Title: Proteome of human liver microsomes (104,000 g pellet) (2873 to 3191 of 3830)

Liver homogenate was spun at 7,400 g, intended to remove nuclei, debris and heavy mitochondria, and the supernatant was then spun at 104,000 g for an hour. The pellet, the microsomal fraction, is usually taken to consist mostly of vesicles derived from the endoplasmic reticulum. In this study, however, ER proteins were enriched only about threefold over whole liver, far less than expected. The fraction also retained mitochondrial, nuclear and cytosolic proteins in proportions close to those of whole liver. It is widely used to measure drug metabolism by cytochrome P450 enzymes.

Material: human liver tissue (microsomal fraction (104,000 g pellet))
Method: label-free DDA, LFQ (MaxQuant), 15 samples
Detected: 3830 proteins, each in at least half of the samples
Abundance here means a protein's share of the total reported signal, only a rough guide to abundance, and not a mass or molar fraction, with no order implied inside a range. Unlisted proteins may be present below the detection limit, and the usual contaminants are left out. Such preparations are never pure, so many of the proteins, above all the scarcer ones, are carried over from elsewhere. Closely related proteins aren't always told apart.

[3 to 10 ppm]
gene	known location
ABI3	cytoplasm
ACAD10	
ACADL	mitochondrion
ACYP2	
ADCK5	membrane
ADGRE5	cell membrane and secreted
ADHFE1	mitochondrion
ADSL	
AFMID	cytoplasm and cytosol
AGRN	secreted and extracellular space
AKAP12	cytoplasm and cell cortex
ALG10/ALG10B	endoplasmic reticulum
AMN	apical cell membrane and cell membrane
ANKRD13A	cell membrane and late endosome
ANKRD28	nucleus and nucleoplasm
ANKZF1	cytoplasm
AP1G2	Golgi and cytoplasmic vesicle membrane
AP3S1	Golgi and cytoplasmic vesicle membrane
APOA5	secreted and early endosome
APP	cell membrane and membrane
ARL6IP4	nucleus and nucleolus
ARMH3	Golgi and cytoplasm
ARRB1	cytoplasm and nucleus
AS3MT	cytoplasm and cytosol
ASPSCR1	endomembrane system and endoplasmic reticulum
ATP2C1	Golgi
ATP6AP2	endoplasmic reticulum and lysosome
ATP6V1D	membrane and cytoplasmic vesicle
ATRN	cell membrane and secreted
BAX	mitochondrion and cytoplasm
BIRC6	Golgi and endosome
BLOC1S2	cytoplasm and cytoskeleton
BSCL2	endoplasmic reticulum and lipid droplet
C11orf98	
C17orf75	Golgi and cytoplasmic vesicle
CAMLG	endoplasmic reticulum
CARS1	cytoplasm
CCAR2	nucleus and cytoplasm
CD38	cell surface and membrane
CD46	cytoplasmic vesicle and secretory vesicle
CD5L	secreted and cytoplasm
CLCN3/CLCN4	early endosome membrane and late endosome membrane
CLEC1B	membrane
CMC1	mitochondrion
CNIH1	endoplasmic reticulum and Golgi
COL1A2	secreted and extracellular space
COPS4	cytoplasm and nucleus
COX15	mitochondrion
COX17	mitochondrion and cytoplasm
CPM	cell membrane
CPSF7	nucleus and cytoplasm
CRELD1	membrane
CRKL	
CROT	peroxisome
CSNK2A1/CSNK2A3	nucleus
CUL2	nucleus
CYFIP2	cytoplasm and nucleus
CYP2S1	endoplasmic reticulum and microsome membrane
CYRIB	membrane and mitochondrion
CZIB	
DAP	
DDI2	cytoplasm and cytosol
DDX46	nucleus and cajal body
DGAT2	endoplasmic reticulum and lipid droplet
DNAJC7	cytoplasm and nucleus
DOCK1	cytoplasm and membrane
DOCK4	cell membrane and cell projection
DYNC1LI2	cytoplasm and cytoskeleton
EARS2	mitochondrion
EFHD2	membrane raft
EFR3A	cell membrane and cytoplasm
EML3	cytoplasm and cytoskeleton
ENTPD8	cell membrane
ESRP2	nucleus
EXOC3	cytoplasm and perinuclear region
EXOC5	cytoplasm and midbody
FAM107B	
FAM177A1	
FARP2	
FES	cytoplasm and cytosol
FGGY	
FHIP2A	
FMR1	cytoplasm and cytoplasmic ribonucleoprotein granule
FOCAD	cell junction and focal adhesion
FOXRED1	mitochondrion
FRY	cytoplasm and cytoskeleton
FRYL	
FURIN	Golgi and cell membrane
FYCO1	cytoplasmic vesicle and autophagosome
GALNT1	Golgi and secreted
GCA	cytoplasm and cytoplasmic granule membrane
GCKR	cytoplasm and nucleus
GCLM	
GFM1	mitochondrion
GK/GK3	mitochondrion and nucleus
GLRX5	mitochondrion
GP1BA	membrane
GPAT3	endoplasmic reticulum
GPS1	cytoplasm and nucleus
GRB2	nucleus and cytoplasm
GRTP1	
GSDMD	cytoplasm and cytosol
GTF2I	cytoplasm and nucleus
GTPBP1	cytoplasm
HK1	mitochondrion and cytoplasm
HK3	
HLA-DQA2	cell membrane and endoplasmic reticulum
HLA-E	cell membrane and Golgi
HMGCR	endoplasmic reticulum and peroxisome
HOOK1	cytoplasm and cytoskeleton
IDH3B	mitochondrion
IFIT1	cytoplasm
IGHG4	secreted and cell membrane
IGHV3-15	secreted and cell membrane
IGLV3-10	secreted and cell membrane
INHBC	secreted
IQSEC1	cytoplasm and nucleus
KLC4	cytoplasm and cytoskeleton
LCAT	secreted
LMBRD2	cell membrane
LPCAT1	endoplasmic reticulum and Golgi
LPIN2	nucleus and cytoplasm
LRRC25	membrane and cytoplasm
LRSAM1	cytoplasm
LSM14A	cytoplasm and p-body
LYPLA2	cytoplasm
LYPLAL1	cytoplasm and cytosol
MAN2A2	Golgi
MAN2C1	cytoplasm
MAP4K4	cytoplasm
MAPRE1	cytoplasm and cytoskeleton
MCAM	membrane
MCU	mitochondrion
ME2	mitochondrion
MEST	endoplasmic reticulum
MFN1	mitochondrion and cytoplasm
MFSD1	lysosome
MGMT	nucleus
MINPP1	endoplasmic reticulum and secreted
MMGT1	endoplasmic reticulum and Golgi
MON2	early endosome membrane
MRPL4	mitochondrion
MRPL43	mitochondrion
MRPL45	mitochondrion
MRPL49	mitochondrion
MRPL58	mitochondrion
MRPS14	mitochondrion
MRPS16	mitochondrion
MRPS27	cytoplasm and mitochondrion
MRPS30	mitochondrion
MYD88	cytoplasm and nucleus
MYH11	melanosome
MYOF	cell membrane and nucleus
MYZAP	cytoplasm and cytoskeleton
NAA35	cytoplasm
NDUFAB1	mitochondrion
NDUFAF4	mitochondrion and membrane
NEK9	cytoplasm and nucleus
NFS1	mitochondrion and cytoplasm
NHLRC2	cytoplasm and cytosol
NIBAN2	cytoplasm and cytosol
NMD3	cytoplasm and nucleus
NOP56	nucleus and nucleolus
NUBPL	mitochondrion
OARD1	nucleus and nucleoplasm
OAS1	cytoplasm and mitochondrion
OCLN	cell membrane and cell junction
OIT3	nucleus
OTUB1	cytoplasm
PABPN1/BCL2L2	nucleus and cytoplasm
PACS1	Golgi
PALS2	membrane
PARP12	nucleus and Golgi
PARP4	cytoplasm and nucleus
PBDC1	
PCDH1	cell junction and cell membrane
PDCD6	endoplasmic reticulum and cytoplasmic vesicle
PDK3	mitochondrion
PELO	cytoplasm
PEX1	cytoplasm and cytosol
PEX12	peroxisome
PFDN2	nucleus and cytoplasm
PID1	cytoplasm
PIGU	endoplasmic reticulum
PIK3C3	midbody and late endosome
PIN4	nucleus and nucleolus
PIP4K2B	endoplasmic reticulum and cell membrane
PIP4K2C	endoplasmic reticulum and cytoplasm
PKP2	nucleus and cell junction
PLAA	nucleus and cytoplasm
PLCB3	cytoplasm and membrane
PLCD1	
PLOD2	rough endoplasmic reticulum membrane
PPBP	secreted
PPP2R1B	
PRG2	secreted and cytoplasmic vesicle
PRNP	cell membrane and Golgi
PRR14L	
PTBP3	
PTDSS2	endoplasmic reticulum
PTMA	nucleus
PTPA	cytoplasm and nucleus
PTPN9	cytoplasm
PTRHD1	
PTTG1IP	membrane and cytoplasm
PXMP4	peroxisome
RABAC1	cell membrane and cytoplasm
RBKS	cytoplasm and nucleus
RECQL	nucleus
REEP3	endoplasmic reticulum
RICTOR	cell membrane and endoplasmic reticulum
RNASET2	secreted and lysosome
RNF14	cytoplasm and nucleus
RRAGC/RRAGD	cytoplasm and nucleus
RTN2	endoplasmic reticulum and sarcoplasmic reticulum membrane
RTP3	membrane
S100A13	cytoplasm and secreted
SCFD2	
SCRIB	cell membrane and cell junction
SCYL2	cytoplasmic vesicle and clathrin-coated vesicle
SDC4	membrane and secreted
SDF2	secreted
SDSL	
SEPTIN10	cytoplasm and cytoskeleton
SEPTIN6	cytoplasm and cytoskeleton
SF3A1	nucleus
SFT2D3	membrane
SH3BP1	cell projection and cell junction
SKIC8	nucleus and cytoplasm
SLC20A2	cell membrane and apical cell membrane
SLC2A9	cell membrane and basolateral cell membrane
SLC30A10	cell membrane and Golgi
SLC30A5	Golgi and cytoplasmic vesicle
SLC30A9	mitochondrion and nucleus
SLC35A1	Golgi
SLC35A4	mitochondrion
SLC40A1	cell membrane and basolateral cell membrane
SLC41A3	mitochondrion
SLC43A3	basolateral cell membrane
SLC46A3	lysosome
SLC47A1	cell membrane and apical cell membrane
SLC9B2	cell membrane and mitochondrion
SMAP2	cytoplasm
SMIM20	mitochondrion and secreted
SMIM7	membrane
SNRPA1	nucleus
SNX27	early endosome membrane and cytoplasm
SNX8	early endosome membrane
SORBS3	cell junction and cytoplasm
SPG21	cytoplasm and cytosol
SPHK2	cytoplasm and nucleus
SPRYD7	
SRPK1	cytoplasm and nucleus
SRSF10	nucleus and cytoplasm
SSB	nucleus
ST3GAL1	Golgi and secreted
ST3GAL6	Golgi
STAT5B/STAT5A	cytoplasm and nucleus
STAT6	cytoplasm and nucleus
STS	cytoplasmic vesicle and secretory vesicle
SUMF1	endoplasmic reticulum
TCAF1	cell membrane
THNSL1	
THY1	cell membrane
TIMM23/TIMM23B	mitochondrion
TJP1	cell membrane and cell junction
TLR2	membrane and cytoplasmic vesicle
TMEM106B	late endosome membrane and lysosome
TMEM19	membrane
TMEM230	membrane and Golgi
TMEM68	endoplasmic reticulum
TMEM87A	cell membrane and Golgi
TMEM9	lysosome and late endosome membrane
TMLHE	mitochondrion
TMOD1	cytoplasm and cytoskeleton
TNFAIP2	
TNS3	cell junction and focal adhesion
TNXB	secreted and extracellular space
TOP1	nucleus and nucleolus
TOR2A	endoplasmic reticulum
TPST2	Golgi
TSFM	mitochondrion
TSG101	cytoplasm and early endosome membrane
TSNAX	cytoplasm and perinuclear region
TSPAN6	membrane
TTC7B	cytoplasm and cytosol
TTPAL	
TUBG1/TUBG2	cytoplasm and cytoskeleton
TUBGCP2	cytoplasm and cytoskeleton
TUBGCP3	cytoplasm and cytoskeleton
TVP23B/TVP23C	membrane
UBA6	
UBAP2L	nucleus and chromosome
UBE2J1	endoplasmic reticulum
UBE2K	cytoplasm
UBE3A	cytoplasm and nucleus
UBL4A	cytoplasm and cytosol
UBL5	cytoplasm and nucleus
UBQLN2	cytoplasm and nucleus
UCHL3	cytoplasm
UMPS	
UNC45A	cytoplasm and perinuclear region
VCAM1	cell membrane and secreted
VMA21	endoplasmic reticulum and cytoplasmic vesicle
VPS51	Golgi and recycling endosome
VSIG4	membrane
WARS1	cytoplasm
WASH3P/WASH2P/WASHC1/…	early endosome and early endosome membrane
WASHC3	early endosome
WDR24	lysosome
WDR59	lysosome
WDR77	nucleus and cytoplasm
XPNPEP3	mitochondrion and cytoplasm
XPO1	cytoplasm and nucleus
XPO7	cytoplasm and nucleus
YKT6	cytoplasm and cytosol
ZFPL1	Golgi
ZNF207	nucleus and chromosome
ZNF598	cytoplasm and cytosol